PS 16:0_22:6

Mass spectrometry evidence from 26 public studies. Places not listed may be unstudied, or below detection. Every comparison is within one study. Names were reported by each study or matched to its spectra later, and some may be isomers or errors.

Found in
  liver (Mus musculus)	5 studies
  ear skin (Mus musculus)	2 studies
  brain (Mus musculus)	2 studies
  skeletal muscle (Danio rerio)	1 study
  hippocampus (Homo sapiens)	1 study
  MIA PaCa-2 cells (Homo sapiens)	1 study
  iPSC-derived microglia (Homo sapiens)	1 study
  HAP1 cells (Homo sapiens)	1 study
  Hep3B cells (Homo sapiens)	1 study
  HEK293 cells (Homo sapiens)	1 study
  dorsolateral prefrontal cortex (Homo sapiens)	1 study
  white adipose tissue (Homo sapiens)	1 study
  heart (Mus musculus)	1 study
  adrenal gland (Mus musculus)	1 study
  brown adipose tissue (Mus musculus)	1 study
  eye (Mus musculus)	1 study
  kidney (Mus musculus)	1 study
  skeletal muscle (Mus musculus)	1 study
  small intestine (Mus musculus)	1 study
  testis (Mus musculus)	1 study
  white adipose tissue (Mus musculus)	1 study
  retina (Mus musculus)	1 study
  lung airways (Mus musculus)	1 study
  liver tumor (Mus musculus)	1 study
  microglia (Mus musculus)	1 study
  bone marrow-derived macrophages (Mus musculus)	1 study
  cortex (Mus musculus)	1 study
  gastrocnemius muscle (Rattus norvegicus)	1 study
  kidney (Rattus norvegicus)	1 study

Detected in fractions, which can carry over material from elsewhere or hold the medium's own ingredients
  heart, mitochondria (Mus musculus)	1 study
  skeletal muscle, mitochondria (Mus musculus)	1 study

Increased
  adipose tissue of wild-caught male Mozambique tilapia from Loskop Dam | pansteatitis vs healthy, in males | 2-fold (n=9)
  bone marrow-derived macrophages from mice | LPS plus IFNγ vs untreated | 2-fold (n=4)
  hearts of adult male C57BL/6J mice | transverse aortic constriction vs sham, in Pla2g6 wild-type mice | 2.7-fold (n=4)
  kidney of 8-10 week old male C57BL/6J mice | Fads2 knockout vs wild type | 1.7-fold (n=3)
  testis of 8-10 week old male C57BL/6J mice | Fads2 knockout vs wild type | 2-fold (n=3)

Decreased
  hearts of adult male C57BL/6J mice | cardiomyocyte-specific Pla2g6 knockout vs wild type, both after transverse aortic constriction | 1.8-fold (n=5)
  human Hep3B cells expressing wild-type PNPLA3 | oleic acid (24 h) vs basal medium, in wild-type PNPLA3 cells | 2.6-fold (n=12)
  liver of adult male mice | chronic 10% CCl4 vs olive oil control | 2.4-fold (n=6)
  liver of adult male mice | acute 5% CCl4 vs olive oil control | 2.1-fold (n=6)